**Escherichia coli modF, ABC transporter ATP-binding protein ModF**

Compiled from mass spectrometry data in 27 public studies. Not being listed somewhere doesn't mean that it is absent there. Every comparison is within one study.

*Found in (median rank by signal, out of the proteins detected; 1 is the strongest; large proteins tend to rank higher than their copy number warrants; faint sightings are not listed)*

* cultured cells [#1100 of 2100 (22 studies, middle half 780 to 1300)]
* cultured cells (Escherichia coli with Escherichia virus T7) [#1700 of 2700 (1 study)]
* biofilm [#1700 of 2500 (1 study)]

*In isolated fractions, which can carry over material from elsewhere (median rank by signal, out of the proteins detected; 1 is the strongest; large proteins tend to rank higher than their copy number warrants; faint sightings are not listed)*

* cultured cells, protein aggregates [#320 of 2400 (1 study)]

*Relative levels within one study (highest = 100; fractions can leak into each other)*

* fractions of cultured cells: membrane vesicles, gradient fraction 8 100, membrane vesicles 100, membrane vesicles, gradient fraction 10 79, membrane vesicles, gradient fraction 7 79, down to membrane vesicles, gradient fraction 3 50

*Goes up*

* aerobic vs anaerobic growth, wild type — uropathogenic Escherichia coli CFT073 cells grown in MOPS glucose minimal medium — 2.6x (n=3)
* fur deletion vs wild type, anaerobic growth — Escherichia coli K-12 MG1655 cells grown in MOPS glucose minimal medium — 2.1x (n=3)
* aerobic vs anaerobic growth, wild type — Escherichia coli K-12 MG1655 cells grown in MOPS glucose minimal medium — 3.3x (n=3)
* hfq deletion vs wild type — Escherichia coli K-12 MG1655 cells grown in Gutnick minimal medium and nitrogen-starved for 24 h — 1.6x (n=3)

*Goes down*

* sdsR deletion vs wild type — Escherichia coli K-12 MG1655 cells grown in Gutnick minimal medium and nitrogen-starved for 24 h — 1.6x (n=3)
* corramycin (0.125x MIC) vs DMSO — Escherichia coli ATCC 25922 cells grown in LB to early stationary phase — 1.8x (n=4)
* glucose plus casamino acids vs glucose only, wild type — Escherichia coli BW25113 cells grown in M9 minimal medium — 8.9x (n=3)
* glucose plus casamino acids vs glucose only, argR deletion — Escherichia coli BW25113 cells grown in M9 minimal medium — 6x (n=3)
* glucose plus casamino acids vs glucose only, strain LY177 — Escherichia coli cells grown in M9 minimal medium — 2.2x (n=3)
* Resc4 expression vs natural metC expression — soluble fraction of E. coli delta metC cells grown in minimal medium to stationary phase — 1.8x (n=3)